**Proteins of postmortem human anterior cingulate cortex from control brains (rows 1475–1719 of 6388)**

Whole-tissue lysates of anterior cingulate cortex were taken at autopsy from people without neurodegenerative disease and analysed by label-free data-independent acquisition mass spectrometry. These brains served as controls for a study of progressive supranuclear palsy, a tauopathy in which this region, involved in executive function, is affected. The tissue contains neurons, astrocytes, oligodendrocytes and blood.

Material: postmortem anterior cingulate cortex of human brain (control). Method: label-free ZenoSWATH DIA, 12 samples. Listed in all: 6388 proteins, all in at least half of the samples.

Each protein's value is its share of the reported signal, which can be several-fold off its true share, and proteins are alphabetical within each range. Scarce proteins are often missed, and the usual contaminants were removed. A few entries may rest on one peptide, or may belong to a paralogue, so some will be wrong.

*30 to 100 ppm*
- AASDHPPT (L-aminoadipate-semialdehyde dehydrogenase-phosphopantetheinyl transferase) [Q9NRN7]
- ABI1 (Abl interactor 1) [Q8IZP0]
- ABLIM2 (Actin-binding LIM protein 2) [Q6H8Q1]
- ACAA1 (3-ketoacyl-CoA thiolase, peroxisomal) [P09110]
- ACAD8 (Isobutyryl-CoA dehydrogenase, mitochondrial) [Q9UKU7]
- ACTR10 (Actin-related protein 10) [Q9NZ32]
- AGPAT1 (1-acyl-sn-glycerol-3-phosphate acyltransferase alpha) [Q99943]
- AGRN (Agrin) [O00468]
- AGT (Angiotensinogen) [P01019]
- ALDH3A2 (Aldehyde dehydrogenase family 3 member A2) [P51648]
- AMPD2 (AMP deaminase 2) [Q01433]
- ANXA4 (Annexin A4) [P09525]
- APEX1 (DNA repair nuclease/redox regulator APEX1) [P27695]
- ARF4 (ADP-ribosylation factor 4) [P18085]
- ASRGL1 (Isoaspartyl peptidase/L-asparaginase) [Q7L266]
- ATP6V0C (V-type proton ATPase 16 kDa proteolipid subunit c) [P27449]
- ATXN10 (Ataxin-10) [Q9UBB4]
- AVL9 (Late secretory pathway protein AVL9 homolog) [Q8NBF6]
- BASP1 (Brain acid soluble protein 1) [P80723]
- BAZ1B (Tyrosine-protein kinase BAZ1B) [Q9UIG0]
- BCAS3 (BCAS3 microtubule associated cell migration factor) [Q9H6U6]
- BCL2L13 (Bcl-2-like protein 13) [Q9BXK5]
- BGN (Biglycan) [P21810]
- BPNT1 (3'(2'),5'-bisphosphate nucleotidase 1) [O95861]
- C1QC (Complement C1q subcomponent subunit C) [P02747]
- CA4 (Carbonic anhydrase 4) [P22748]
- CALB1 (Calbindin) [P05937]
- CAMKK2 (Calcium/calmodulin-dependent protein kinase kinase 2) [Q96RR4]
- CASK (Peripheral plasma membrane protein CASK) [O14936]
- CBS (Cystathionine beta-synthase) [P35520]
- CDH2 (Cadherin-2) [P19022]
- CDH24 (Cadherin-24) [Q86UP0]
- CLASP2 (CLIP-associating protein 2) [O75122]
- CMAS (N-acylneuraminate cytidylyltransferase) [Q8NFW8]
- CMPK2 (UMP-CMP kinase 2, mitochondrial) [Q5EBM0]
- CNTFR (Ciliary neurotrophic factor receptor subunit alpha) [P26992]
- COA3 (Cytochrome c oxidase assembly factor 3 homolog, mitochondrial) [Q9Y2R0]
- COL6A2 (Collagen alpha-2(VI) chain) [P12110]
- COPB2 (Coatomer subunit beta') [P35606]
- COPG1 (Coatomer subunit gamma-1) [Q9Y678]
- COQ6 (Ubiquinone biosynthesis monooxygenase COQ6, mitochondrial) [Q9Y2Z9]
- COQ9 (Ubiquinone biosynthesis protein COQ9, mitochondrial) [O75208]
- CPNE3 (Copine-3) [O75131]
- CPNE8 (Copine-8) [Q86YQ8]
- CSNK2B (Casein kinase II subunit beta) [P67870]
- CYB5B (Cytochrome b5 type B) [O43169]
- CYLD (Ubiquitin carboxyl-terminal hydrolase CYLD) [Q9NQC7]
- DBN1 (Drebrin) [Q16643]
- DDOST (Dolichyl-diphosphooligosaccharide--protein glycosyltransferase 48 kDa subunit) [P39656]
- DNAJB1 (DnaJ homolog subfamily B member 1) [P25685]
- DNAJB6 (DnaJ homolog subfamily B member 6) [O75190]
- DTNA (Dystrobrevin alpha) [Q9Y4J8]
- EHD1 (EH domain-containing protein 1) [Q9H4M9]
- EIF2S3 (Eukaryotic translation initiation factor 2 subunit 3) [P41091]
- EIF3E (Eukaryotic translation initiation factor 3 subunit E) [P60228]
- EIF3F (Eukaryotic translation initiation factor 3 subunit F) [O00303]
- EIF4E (Eukaryotic translation initiation factor 4E) [P06730]
- EIF4G1 (Eukaryotic translation initiation factor 4 gamma 1) [Q04637]
- EIPR1 (EARP and GARP complex-interacting protein 1) [Q53HC9]
- ELAVL1 (ELAV-like protein 1) [Q15717]
- EML2 (Echinoderm microtubule-associated protein-like 2) [O95834]
- EPB41L4B (Band 4.1-like protein 4B) [Q9H329]
- EPHA4 (Ephrin type-A receptor 4) [P54764]
- ERLIN2 (Erlin-2) [O94905]
- ETHE1 (Persulfide dioxygenase ETHE1, mitochondrial) [O95571]
- FAHD2A (Oxaloacetate tautomerase FAHD2A, mitochondrial) [Q96GK7]
- FBXO41 (F-box only protein 41) [Q8TF61]
- FGA (Fibrinogen alpha chain) [P02671]
- FMNL2 (Formin-like protein 2) [Q96PY5]
- FN1 (Fibronectin) [P02751]
- FUNDC2 (FUN14 domain-containing protein 2) [Q9BWH2]
- GABBR1 (Gamma-aminobutyric acid type B receptor subunit 1) [Q9UBS5]
- GAD1 (Glutamate decarboxylase 1) [Q99259]
- GAD2 (Glutamate decarboxylase 2) [Q05329]
- GATD1 (Glutamine amidotransferase-like class 1 domain-containing protein 1) [Q8NB37]
- GFUS (GDP-L-fucose synthase) [Q13630]
- GLTP (Glycolipid transfer protein) [Q9NZD2]
- GMPPB (Mannose-1-phosphate guanylyltransferase catalytic subunit beta) [Q9Y5P6]
- GMPS (GMP synthase [glutamine-hydrolyzing]) [P49915]
- GNAI3 (Guanine nucleotide-binding protein G(i) subunit alpha-3) [P08754]
- GNG4 (Guanine nucleotide-binding protein G(I)/G(S)/G(O) subunit gamma-4) [P50150]
- GRIN1 (Glutamate receptor ionotropic, NMDA 1) [Q05586]
- GRK2 (Beta-adrenergic receptor kinase 1) [P25098]
- GRM2 (Metabotropic glutamate receptor 2) [Q14416]
- GSK3A (Glycogen synthase kinase-3 alpha) [P49840]
- GSPT1 (Eukaryotic peptide chain release factor GTP-binding subunit ERF3A) [P15170]
- HCN2 (Potassium/sodium hyperpolarization-activated cyclic nucleotide-gated channel 2) [Q9UL51]
- HDHD3 (Haloacid dehalogenase-like hydrolase domain-containing protein 3) [Q9BSH5]
- HMOX2 (Heme oxygenase 2) [P30519]
- HPCA (Neuron-specific calcium-binding protein hippocalcin) [P84074]
- HPX (Hemopexin) [P02790]
- HSP90AB2P (Putative heat shock protein HSP 90-beta 2) [Q58FF8]
- IARS1 (Isoleucine--tRNA ligase, cytoplasmic) [P41252]
- IGKV3-15 (Immunoglobulin kappa variable 3-15) [P01624]
- ILF2 (Interleukin enhancer-binding factor 2) [Q12905]
- INPP4A (Inositol polyphosphate-4-phosphatase type I A) [Q96PE3]
- IQSEC2 (IQ motif and SEC7 domain-containing protein 2) [Q5JU85]
- IRGQ (Immunity-related GTPase family Q protein) [Q8WZA9]
- ISOC2 (Isochorismatase domain-containing protein 2) [Q96AB3]
- ITGAV (Integrin alpha-V) [P06756]
- ITGB6 (Integrin beta-6) [P18564]
- KCNMA1 (Calcium-activated potassium channel subunit alpha-1) [Q12791]
- KHDRBS1 (KH domain-containing, RNA-binding, signal transduction-associated protein 1) [Q07666]
- KPNA3 (Importin subunit alpha-4) [O00505]
- KPNA6 (Importin subunit alpha-7) [O60684]
- LAMTOR3 (Ragulator complex protein LAMTOR3) [Q9UHA4]
- LARP1 (La-related protein 1) [Q6PKG0]
- LCMT1 (Leucine carboxyl methyltransferase 1) [Q9UIC8]
- LGALS3BP (Galectin-3-binding protein) [Q08380]
- LRP1 (Prolow-density lipoprotein receptor-related protein 1) [Q07954]
- LRRK1 (Leucine-rich repeat serine/threonine-protein kinase 1) [Q38SD2]
- MACROD1 (ADP-ribose glycohydrolase MACROD1) [Q9BQ69]
- MADD (MAP kinase-activating death domain protein) [Q8WXG6]
- MAPK8IP3 (C-Jun-amino-terminal kinase-interacting protein 3) [Q9UPT6]
- MCCC2 (Methylcrotonoyl-CoA carboxylase beta chain, mitochondrial) [Q9HCC0]
- MFN2 (Mitofusin-2) [O95140]
- MFSD4A (Major facilitator superfamily domain-containing protein 4A) [Q8N468]
- MMAB (Corrinoid adenosyltransferase MMAB) [Q96EY8]
- MMS19 (MMS19 nucleotide excision repair protein homolog) [Q96T76]
- MPP2 (MAGUK p55 subfamily member 2) [Q14168]
- MTARC2 (Mitochondrial amidoxime reducing component 2) [Q969Z3]
- MTMR1 (Phosphatidylinositol-3-phosphate phosphatase MTMR1) [Q13613]
- MYH11 (Myosin-11) [P35749]
- MYH14 (Myosin-14) [Q7Z406]
- NADK2 (NAD kinase 2, mitochondrial) [Q4G0N4]
- NANS (N-acetylneuraminate-9-phosphate synthase) [Q9NR45]
- NHERF1 (Na(+)/H(+) exchange regulatory cofactor NHE-RF1) [O14745]
- NID1 (Nidogen-1) [P14543]
- NIF3L1 (NIF3-like protein 1) [Q9GZT8]
- NKTR (NK-tumor recognition protein) [P30414]
- NQO1 (NAD(P)H dehydrogenase [quinone] 1) [P15559]
- NRXN3 (Neurexin-3) [Q9Y4C0]
- OLFM1 (Noelin) [Q99784]
- OXSR1 (Serine/threonine-protein kinase OSR1) [O95747]
- PACSIN2 (Protein kinase C and casein kinase substrate in neurons protein 2) [Q9UNF0]
- PAK3 (Serine/threonine-protein kinase PAK 3) [O75914]
- PAM (Peptidyl-glycine alpha-amidating monooxygenase) [P19021]
- PANK4 (4'-phosphopantetheine phosphatase) [Q9NVE7]
- PARP1 (Poly [ADP-ribose] polymerase 1) [P09874]
- PBXIP1 (Pre-B-cell leukemia transcription factor-interacting protein 1) [Q96AQ6]
- PDE1B (Dual specificity calcium/calmodulin-dependent 3',5'-cyclic nucleotide phosphodiesterase 1B) [Q01064]
- PDIA4 (Protein disulfide-isomerase A4) [P13667]
- PDK2 ([Pyruvate dehydrogenase (acetyl-transferring)] kinase isozyme 2, mitochondrial) [Q15119]
- PITRM1 (Presequence protease, mitochondrial) [Q5JRX3]
- PKP4 (Plakophilin-4) [Q99569]
- PLCL1 (Inactive phospholipase C-like protein 1) [Q15111]
- PNPLA6 (Patatin-like phospholipase domain-containing protein 6) [Q8IY17]
- PON2 (Serum paraoxonase/arylesterase 2) [Q15165]
- PPA2 (Inorganic pyrophosphatase 2, mitochondrial) [Q9H2U2]
- PPIL1 (Peptidyl-prolyl cis-trans isomerase-like 1) [Q9Y3C6]
- PPM1A (Protein phosphatase 1A) [P35813]
- PPP2R5D (Serine/threonine-protein phosphatase 2A 56 kDa regulatory subunit delta isoform) [Q14738]
- PRKRA (Interferon-inducible double-stranded RNA-dependent protein kinase activator A) [O75569]
- PRMT1 (Protein arginine N-methyltransferase 1) [Q99873]
- PRMT5 (Protein arginine N-methyltransferase 5) [O14744]
- PRPSAP2 (Phosphoribosyl pyrophosphate synthase-associated protein 2) [O60256]
- PRRT3 (Proline-rich transmembrane protein 3) [Q5FWE3]
- PRUNE2 (Protein prune homolog 2) [Q8WUY3]
- PSD (PH and SEC7 domain-containing protein 1) [A5PKW4]
- PSMC4 (26S proteasome regulatory subunit 6B) [P43686]
- PSMC6 (26S proteasome regulatory subunit 10B) [P62333]
- PSMD6 (26S proteasome non-ATPase regulatory subunit 6) [Q15008]
- PSMF1 (Proteasome inhibitor PI31 subunit) [Q92530]
- PSPC1 (Paraspeckle component 1) [Q8WXF1]
- PTGES2 (Prostaglandin E synthase 2) [Q9H7Z7]
- PTPRA (Receptor-type tyrosine-protein phosphatase alpha) [P18433]
- PTPRS (Receptor-type tyrosine-protein phosphatase S) [Q13332]
- QKI (KH domain-containing RNA-binding protein QKI) [Q96PU8]
- RAB22A (Ras-related protein Rab-22A) [Q9UL26]
- RAB3D (Ras-related protein Rab-3D) [O95716]
- RAB3GAP2 (Rab3 GTPase-activating protein non-catalytic subunit) [Q9H2M9]
- RAB4A (Ras-related protein Rab-4A) [P20338]
- RAB6A (Ras-related protein Rab-6A) [P20340]
- RAD23A (UV excision repair protein RAD23 homolog A) [P54725]
- RAP1GAP2 (Rap1 GTPase-activating protein 2) [Q684P5]
- RAP2B (Ras-related protein Rap-2b) [P61225]
- RARS1 (Arginine--tRNA ligase, cytoplasmic) [P54136]
- RASAL1 (RasGAP-activating-like protein 1) [O95294]
- RDH11 (Retinol dehydrogenase 11) [Q8TC12]
- RMDN3 (Regulator of microtubule dynamics protein 3) [Q96TC7]
- RPE (Ribulose-phosphate 3-epimerase) [Q96AT9]
- RPL30 (Large ribosomal subunit protein eL30) [P62888]
- RPN1 (Dolichyl-diphosphooligosaccharide--protein glycosyltransferase subunit 1) [P04843]
- RPS27 (Small ribosomal subunit protein eS27) [P42677]
- RTCA (RNA 3'-terminal phosphate cyclase) [O00442]
- RTRAF (RNA transcription, translation and transport factor protein) [Q9Y224]
- SDCBP (Syntenin-1) [O00560]
- SDR39U1 (Epimerase family protein SDR39U1) [Q9NRG7]
- SERINC3 (Serine incorporator 3) [Q13530]
- SGTA (Small glutamine-rich tetratricopeptide repeat-containing protein alpha) [O43765]
- SH3GLB1 (Endophilin-B1) [Q9Y371]
- SHANK3 (SH3 and multiple ankyrin repeat domains protein 3) [Q9BYB0]
- SKIC8 (Superkiller complex protein 8) [Q9GZS3]
- SLC12A2 (Solute carrier family 12 member 2) [P55011]
- SLC22A17 (Solute carrier family 22 member 17) [Q8WUG5]
- SLC25A1 (Tricarboxylate transport protein, mitochondrial) [P53007]
- SLC25A27 (Mitochondrial uncoupling protein 4) [O95847]
- SLC6A1 (Sodium- and chloride-dependent GABA transporter 1) [P30531]
- SMS (Spermine synthase) [P52788]
- SNRNP70 (U1 small nuclear ribonucleoprotein 70 kDa) [P08621]
- SNX27 (Sorting nexin-27) [Q96L92]
- SNX6 (Sorting nexin-6) [Q9UNH7]
- SORT1 (Sortilin) [Q99523]
- SPTBN4 (Spectrin beta chain, non-erythrocytic 4) [Q9H254]
- SRGAP3 (SLIT-ROBO Rho GTPase-activating protein 3) [O43295]
- SRP68 (Signal recognition particle subunit SRP68) [Q9UHB9]
- SSR1 (Translocon-associated protein subunit alpha) [P43307]
- STAM (Signal transducing adapter molecule 1) [Q92783]
- STRBP (Spermatid perinuclear RNA-binding protein) [Q96SI9]
- STUM (Protein stum homolog) [Q69YW2]
- STXBP5 (Syntaxin-binding protein 5) [Q5T5C0]
- SUGT1 (Protein SGT1 homolog) [Q9Y2Z0]
- SUOX (Sulfite oxidase, mitochondrial) [P51687]
- SYNCRIP (Heterogeneous nuclear ribonucleoprotein Q) [O60506]
- TECR (Very-long-chain enoyl-CoA reductase) [Q9NZ01]
- TIMM44 (Mitochondrial import inner membrane translocase subunit TIM44) [O43615]
- TK2 (Thymidine kinase 2, mitochondrial) [O00142]
- TMEM11 (Transmembrane protein 11, mitochondrial) [P17152]
- TMLHE (Trimethyllysine dioxygenase, mitochondrial) [Q9NVH6]
- TMOD1 (Tropomodulin-1) [P28289]
- TOM1 (Target of Myb1 membrane trafficking protein) [O60784]
- TPT1 (Translationally-controlled tumor protein) [P13693]
- TRAPPC1 (Trafficking protein particle complex subunit 1) [Q9Y5R8]
- TRIM3 (Tripartite motif-containing protein 3) [O75382]
- TSFM (Elongation factor Ts, mitochondrial) [P43897]
- TSN (Translin) [Q15631]
- TSPAN8 (Tetraspanin-8) [P19075]
- TST (Thiosulfate sulfurtransferase) [Q16762]
- TTC7B (Tetratricopeptide repeat protein 7B) [Q86TV6]
- U2AF2 (Splicing factor U2AF 65 kDa subunit) [P26368]
- UBE2L3 (Ubiquitin-conjugating enzyme E2 L3) [P68036]
- UBE2O ((E3-independent) E2 ubiquitin-conjugating enzyme) [Q9C0C9]
- UBE2Z (Ubiquitin-conjugating enzyme E2 Z) [Q9H832]
- UBQLN4 (Ubiquilin-4) [Q9NRR5]
- USO1 (General vesicular transport factor p115) [O60763]
- USP7 (Ubiquitin carboxyl-terminal hydrolase 7) [Q93009]
- VPS51 (Vacuolar protein sorting-associated protein 51 homolog) [Q9UID3]
- WASL (Actin nucleation-promoting factor WASL) [O00401]
- WDR13 (WD repeat-containing protein 13) [Q9H1Z4]
- WDR47 (WD repeat-containing protein 47) [O94967]
- WIPI2 (WD repeat domain phosphoinositide-interacting protein 2) [Q9Y4P8]
- WNK2 (Serine/threonine-protein kinase WNK2) [Q9Y3S1]
- XPNPEP1 (Xaa-Pro aminopeptidase 1) [Q9NQW7]
- XPO7 (Exportin-7) [Q9UIA9]
- ZC3H12D (Probable ribonuclease ZC3H12D) [A2A288]